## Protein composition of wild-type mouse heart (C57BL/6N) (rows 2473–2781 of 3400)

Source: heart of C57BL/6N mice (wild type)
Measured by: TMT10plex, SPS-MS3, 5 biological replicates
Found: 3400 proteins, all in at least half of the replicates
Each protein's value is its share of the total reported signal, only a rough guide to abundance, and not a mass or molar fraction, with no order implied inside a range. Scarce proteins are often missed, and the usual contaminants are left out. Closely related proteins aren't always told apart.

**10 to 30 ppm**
Angiotensin-converting enzyme (Ace); Adhesion G-protein coupled receptor G2 (Adgrg2); Adhesion G protein-coupled receptor L4 (Adgrl4); Adipocyte enhancer-binding protein 1 (Aebp1); Ankyrin repeat domain-containing protein 17 (Ankrd17); Serine/threonine-protein phosphatase 6 regulatory ankyrin repeat subunit A (Ankrd28); Rho GTPase-activating protein 10 (Arhgap10); Rho GTPase-activating protein 21 (Arhgap21); ADP-ribosylation factor-like protein 3 (Arl3); 2-oxoisovalerate dehydrogenase subunit beta, mitochondrial (Bckdhb); Bridge-like lipid transfer protein family member 3B (Bltp3b); Calcium-binding and coiled-coil domain-containing protein 1 (Calcoco1); Carboxylic ester hydrolase (Ces1b); Chitinase domain-containing protein 1 (Chid1); Cytochrome c oxidase assembly factor 3 homolog, mitochondrial (Coa3).
Procollagen galactosyltransferase 1 (Colgalt1); Cytochrome c oxidase subunit 6A2, mitochondrial (Cox6a2); DDB1- and CUL4-associated factor 11 (Dcaf11); Protein diaphanous homolog 2 (Diaph2); Protein Dok-7 (Dok7); D-aminoacyl-tRNA deacylase 1 (Dtd1); E3 ubiquitin-protein ligase DZIP3 (Dzip3); EH domain-binding protein 1 (Ehbp1); Translation initiation factor eIF2B subunit gamma (Eif2b3); Eukaryotic translation initiation factor 3 subunit F (Eif3f); Eukaryotic translation initiation factor 4E transporter (Eif4enif1); Exocyst complex component 6 (Exoc6); Protein FAM185A (Fam185a); Protein FAM234A (Fam234a); Fasciculation and elongation protein zeta-2 (Fez2).
Fibroblast growth factor 2 (Fgf2); Formin-binding protein 1-like (Fnbp1l); GRB2-associated-binding protein 1 (Gab1); Polypeptide N-acetylgalactosaminyltransferase 2 (Galnt2); Guanylate cyclase soluble subunit alpha-1 (Gucy1a1); H1 histone family, member X (H1f10); Haloacid dehalogenase-like hydrolase domain-containing 5 (Hdhd5); Intercellular adhesion molecule 2 (Icam2); Interferon-activable protein 205-A (Ifi205a); Immunity-related GTPase family M protein 3 (Igtp); Inositol polyphosphate-4-phosphatase type I A (Inpp4a); Integrin alpha-5 (Itga5); KIF-binding protein (Kifbp); Kinesin-like protein KIFC3 (Kifc3); Importin subunit alpha-4 (Kpna3).
Importin subunit alpha-7 (Kpna6); Lysosome-associated membrane glycoprotein 1 (Lamp1); Phosphatidate phosphatase LPIN1 (Lpin1); Lymphatic vessel endothelial hyaluronic acid receptor 1 (Lyve1); MAP kinase-activating death domain protein (Madd); Membrane-associated guanylate kinase, WW and PDZ domain-containing protein 3 (Magi3); Dual specificity mitogen-activated protein kinase kinase 6 (Map2k6); Mitogen-activated protein kinase kinase kinase 5 (Map3k5); Mitogen-activated protein kinase kinase kinase kinase 4 (Map4k4); Methionine--tRNA ligase, mitochondrial (Mars2); Nucleotidyltransferase MB21D2 (Mb21d2); Mitochondrial ribosome-associated GTPase 1 (Mtg1); Serine/threonine-protein kinase mTOR (Mtor); Myocardial zonula adherens protein (Myzap); Protein NDRG4 (Ndrg4).
Neurofilament medium polypeptide (Nefm); Neurolysin, mitochondrial (Nln); Atrial natriuretic peptide receptor 3 (Npr3); Ig kappa chain V-V region L6 (P01638); Protein mono-ADP-ribosyltransferase PARP4 (Parp4); Probable proline--tRNA ligase, mitochondrial (Pars2); Protein PAXX (Paxx); mRNA (2'-O-methyladenosine-N(6)-)-methyltransferase (Pcif1); ProSAAS (Pcsk1n); 6-phosphofructo-2-kinase/fructose-2,6-bisphosphatase 1 (Pfkfb1); Phosphatase and actin regulator 4 (Phactr4); PHD finger protein 24 (Phf24); cAMP-dependent protein kinase inhibitor alpha (Pkia); Serine/threonine-protein phosphatase PP1-beta catalytic subunit (Ppp1cb); Poliovirus receptor (Pvr).
Protein preY, mitochondrial (Pyurf); RNA guanine-N7 methyltransferase activating subunit (Ramac); RNA-binding protein 8A (Rbm8a); Ras-related protein R-Ras (Rras); Retinoic acid receptor RXR-alpha (Rxra); Protein Smaug homolog 1 (Samd4a); Serine/threonine-protein kinase SBK2 (Sbk2); Protein SCO2 homolog, mitochondrial (Sco2); Stromal cell-derived factor 2 (Sdf2); Succinate dehydrogenase [ubiquinone] cytochrome b small subunit, mitochondrial (Sdhd); Protein adenylyltransferase SelO, mitochondrial (Selenoo); SH2 domain-containing protein 4A (Sh2d4a); Mitochondrial nicotinamide adenine dinucleotide transporter SLC25A51 (Slc25a51); Proton-coupled zinc antiporter SLC30A9, mitochondrial (Slc30a9); Smoothelin-like protein 2 (Smtnl2).
SNF-related serine/threonine-protein kinase (Snrk); Small nuclear ribonucleoprotein G (Snrpg); Telomerase protein component 1 (Tep1); Transforming growth factor beta-1-induced transcript 1 protein (Tgfb1i1); Serine/threonine-protein kinase tousled-like 2 (Tlk2); Trinucleotide repeat-containing gene 6B protein (Tnrc6b); Translin (Tsn); Pre-rRNA-processing protein TSR2 homolog (Tsr2); Tetratricopeptide repeat protein 7B (Ttc7b); Tubulin--tyrosine ligase-like protein 12 (Ttll12); Ubiquilin-2 (Ubqln2); Very low-density lipoprotein receptor (Vldlr); Vacuolar protein sorting-associated protein 4A (Vps4a); WW domain-binding protein 2 (Wbp2); WD repeat-containing protein 48 (Wdr48).
Y-box-binding protein 2 (Ybx2); AN1-type zinc finger protein 6 (Zfand6); Zinc finger FYVE domain-containing protein 21 (Zfyve21); Zinc-regulated GTPase metalloprotein activator 1 (Zng1).

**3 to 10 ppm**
ATP-dependent translocase ABCB1 (Abcb1a); Acyl-coenzyme A thioesterase 8 (Acot8); AarF domain-containing protein kinase 1 (Adck1); Mitochondrial inner membrane m-AAA protease component AFG3L1 (Afg3l1); Alkyldihydroxyacetonephosphate synthase, peroxisomal (Agps); Expressed sequence AI182371 (AI182371); A-kinase anchor protein 8-like (Akap8l); Anaphase-promoting complex subunit 7 (Anapc7); Ankyrin repeat and MYND domain-containing protein 2 (Ankmy2).
Ankyrin repeat domain-containing protein 49 (Ankrd49); Amyloid beta precursor protein binding family B member 2 (Apbb2); Apolipoprotein C-IV (Apoc4); DCC-interacting protein 13-beta (Appl2); Aquaporin-1 (Aqp1); Brefeldin A-inhibited guanine nucleotide-exchange protein 2 (Arfgef2); Rho GTPase-activating protein 5 (Arhgap5); ADP-ribosylation factor-like protein 1 (Arl1); PRA1 family protein 3 (Arl6ip5).
Armadillo repeat-containing protein 10 (Armc10); Autophagy-related protein 16-1 (Atg16l1); Mitochondrial chaperone BCS1 (Bcs1l); Bone morphogenetic protein 10 (Bmp10); BLOC-1-related complex subunit 6 (Borcs6); BRCA1-associated protein (Brap); Calmodulin-regulated spectrin-associated protein 1 (Camsap1); F-actin-uncapping protein LRRC16A (Carmil1); Carnosine N-methyltransferase (Carnmt1).
OX-2 membrane glycoprotein (Cd200); Charged multivesicular body protein 4c (Chmp4c); Putative lipid scramblase CLPTM1 (Clptm1); Conserved oligomeric Golgi complex subunit 5 (Cog5); COMM domain-containing protein 5 (Commd5); Coatomer subunit zeta-2 (Copz2); Cytochrome c oxidase assembly protein COX19 (Cox19); Carboxypeptidase E (Cpe); Cytoplasmic polyadenylation element-binding protein 3 (Cpeb3).
Complexin-2 (Cplx2); Casein kinase I isoform delta (Csnk1d); Pre-mRNA-splicing factor CWC22 homolog (Cwc22); Stromal cell-derived factor 1 (Cxcl12); DCN1-like protein 2 (Dcun1d2); Disco interacting protein 2 homolog C (Dip2c); Dedicator of cytokinesis protein 1 (Dock1); Dihydropyrimidinase-related protein 5 (Dpysl5); Elongator complex protein 4 (Elp4).
ER membrane protein complex subunit 1 (Emc1); ER membrane protein complex subunit 10 (Emc10); Enolase-phosphatase E1 (Enoph1); Band 4.1-like protein 1 (Epb41l1); Endothelial cell-selective adhesion molecule (Esam); Coagulation factor X (F10); Constitutive coactivator of PPAR-gamma-like protein 2 (Fam120c); FERM, ARHGEF and pleckstrin domain-containing protein 1 (Farp1); Fibulin-2 (Fbln2).
IgG receptor FcRn large subunit p51 (Fcgrt); Fibroleukin (Fgl2); Peptidyl-prolyl cis-trans isomerase FKBP14 (Fkbp14); FAD synthase (Flad1); Fibromodulin (Fmod); Frataxin, mitochondrial (Fxn); FAD-linked sulfhydryl oxidase ALR (Gfer); Guanine nucleotide-binding protein G(I)/G(S)/G(O) subunit gamma-10 (Gng10); 5-taurinomethyluridine-[tRNA] synthase subunit GTPB3, mitochondrial (Gtpbp3).
Immunoglobulin heavy variable 1-77 (Ighv1-77); Inhibitor of nuclear factor kappa-B kinase-interacting protein (Ikbip); Protein IMPACT (Impact); Inner centromere protein (Incenp); Importin-4 (Ipo4); Importin-5 (Ipo5); T-cell immunomodulatory protein (Itfg1); Kinase (Itpkb); Influenza virus NS1A-binding protein homolog (Ivns1abp).
Kelch-like protein 40 (Klhl40); Lipid droplet-associated hydrolase (Ldah); Phospholysine phosphohistidine inorganic pyrophosphate phosphatase (Lhpp); Serine/threonine-protein kinase LMTK2 (Lmtk2); Leucine-rich repeat-containing protein 20 (Lrrc20); Leucine-rich repeat-containing protein 39 (Lrrc39); Mitogen-activated protein kinase 9 (Mapk9); Meiosis regulator and mRNA stability factor 1 (Marf1); Guanine nucleotide exchange factor DBS (Mcf2l).
Induced myeloid leukemia cell differentiation protein Mcl-1 homolog (Mcl1); Protein MEMO1 (Memo1); Ribosome assembly protein METTL17, mitochondrial (Mettl17); E3 ubiquitin-protein ligase MIB2 (Mib2); Mid1-interacting protein 1 (Mid1ip1); Molybdopterin synthase sulfur carrier subunit (Mocs2); Large ribosomal subunit protein bL32m (Mrpl32); Small ribosomal subunit protein uS14m (Mrps14); Small ribosomal subunit protein mS25 (Mrps25).
Transcription termination factor 3, mitochondrial (Mterf3); Microtubule-associated tumor suppressor candidate 2 homolog (Mtus2); Myosin light chain 6B (Myl6b); N-acetyl-D-glucosamine kinase (Nagk); Asparaginyl-tRNA synthetase (Nars2); Neuron navigator 2 (Nav2); Nck-associated protein 1 (Nckap1); Neurofilament light polypeptide (Nefl); Nuclear factor 1 A-type (Nfia).
Nuclear factor 1 X-type (Nfix); Protein Niban 2 (Niban2); Nitric oxide-associated protein 1 (Noa1); Nuclear receptor-interacting protein 2 (Nrip2); Acyl-coenzyme A diphosphatase NUDT19 (Nudt19); Oxysterol-binding protein-related protein 6 (Osbpl6); Oxidoreductase-like domain-containing protein 1 (Oxld1); Phosphofurin acidic cluster sorting protein 2 (Pacs2); Pre-B-cell leukemia transcription factor-interacting protein 1 (Pbxip1).
Poly(rC)-binding protein 4 (Pcbp4); Procollagen C-endopeptidase enhancer 1 (Pcolce); Phosducin-like protein (Pdcl); Phosphodiesterase (Pde4b); Peflin (Pef1); PIH1 domain-containing protein 1 (Pih1d1); Phosphatidylinositol 4,5-bisphosphate 3-kinase catalytic subunit beta isoform (Pik3cb); Phosphatidylserine decarboxylase proenzyme, mitochondrial (Pisd); Pleckstrin homology domain-containing family A member 1 (Plekha1).
Patatin-like phospholipase domain-containing protein 2 (Pnpla2); Protein O-glucosyltransferase 1 (Poglut1); Peptidyl-prolyl cis-trans isomerase C (Ppic); Protein phosphatase 1 regulatory subunit 14A (Ppp1r14a); Serine/threonine-protein phosphatase 2A 56 kDa regulatory subunit epsilon isoform (Ppp2r5e); Vitamin K-dependent protein C (Proc); Pre-mRNA-splicing factor 18 (Prpf18); Proteasome activator complex subunit 4 (Psme4); Pumilio homolog 1 (Pum1).
Peroxidasin homolog (Pxdn); PX domain-containing protein kinase-like protein (Pxk); Ashwin (Q922M7); Glutaredoxin-like protein C5orf63 homolog (Q9CWB7); Rab-3A-interacting protein (Rab3ip); Rab5 GDP/GTP exchange factor (Rabgef1); Ras-related protein Ral-B (Ralb); Ran-binding protein 10 (Ranbp10); Rap1 GTPase-activating protein 2 (Rap1gap2).
RB1-inducible coiled-coil protein 1 (Rb1cc1); REST corepressor 3 (Rcor3); RAB11-binding protein RELCH (Relch); Rho family-interacting cell polarization regulator 1 (Ripor1); GTP-binding protein Rit1 (Rit1); RING-box protein 2 (Rnf7); Mitochondrial mRNA pseudouridine synthase Rpusd3 (Rpusd3); Ras-related GTP-binding protein A (Rraga/Rragb); RWD domain-containing protein 1 (Rwdd1).
Serum amyloid A-4 protein (Saa4); Sodium channel protein type 5 subunit alpha (Scn5a); Small EDRK-rich factor 2 (Serf2); Protein Z-dependent protease inhibitor (Serpina10); Heparin cofactor 2 (Serpind1); Swi5-dependent recombination DNA repair protein 1 homolog (Sfr1); SH3 domain-containing protein 19 (Sh3d19); Leucine-rich repeat protein SHOC-2 (Shoc2); Protein Shroom4 (Shroom4).
NAD-dependent protein lipoamidase sirtuin-4, mitochondrial (Sirt4); Sodium-dependent phosphate transporter 2 (Slc20a2); Solute carrier family 25 member 34 (Slc25a34); Long-chain fatty acid transport protein 4 (Slc27a4); Mothers against decapentaplegic homolog 5 (Smad5); SWI/SNF-related matrix-associated actin-dependent regulator of chromatin subfamily B member 1 (Smarcb1); SPARC-related modular calcium-binding protein 2 (Smoc2); Cyclic GMP-AMP phosphodiesterase SMPDL3A (Smpdl3a); Sorting nexin-15 (Snx15).
SPATS2-like protein (Spats2l); Signal peptidase complex subunit 2 (Spcs2); Cytospin-A (Specc1l); Serine/threonine-protein kinase STK11 (Stk11); Striatin-interacting proteins 2 (Strip2); Syntaxin-4 (Stx4); Synapsin-1 (Syn1); Synapsin-2 (Syn2); TBC1 domain family member 17 (Tbc1d17).
Thrombospondin-4 (Thbs4); Mitochondrial import inner membrane translocase subunit Tim17-B (Timm17b); Transmembrane protein 223 (Tmem223); Thioredoxin-related transmembrane protein 2 (Tmx2); Thioredoxin-related transmembrane protein 4 (Tmx4); Tumor necrosis factor alpha-induced protein 8 (Tnfaip8); Mitochondrial import receptor subunit TOM7 homolog (Tomm7); Trafficking protein, kinesin binding 2 (Trak2); Trafficking protein particle complex subunit 11 (Trappc11).
Trafficking protein particle complex subunit 12 (Trappc12); Trafficking protein particle complex subunit 4 (Trappc4); Triadin (Trdn); E3 ubiquitin-protein ligase TRIM32 (Trim32); E3 ubiquitin-protein ligase TRIM63 (Trim63); tRNA methyltransferase 10 homolog A (Trmt10a); TSC22 domain family protein 3 (Tsc22d3); Thiosulfate sulfurtransferase/rhodanese-like domain-containing protein 3 (Tstd3); Gamma-taxilin (Txlng).
Ubiquitin-like protein 5 (Ubl5); E3 ubiquitin-protein ligase UBR3 (Ubr3); Uridine-cytidine kinase-like 1 (Uckl1); UPF3 regulator of nonsense transcripts homolog B (yeast) (Upf3b); Spermatogenesis-defective protein 39 homolog (Vipas39); Vacuolar protein sorting-associated protein 37C (Vps37c); Vesicle transport through interaction with t-SNAREs homolog 1A (Vti1a); WD repeat-containing protein 13 (Wdr13); WAS/WASL-interacting protein family member 3 (Wipf3).
ATP-dependent zinc metalloprotease YME1L1 (Yme1l1); Zinc finger CCCH type containing 7B (Zc3h7b).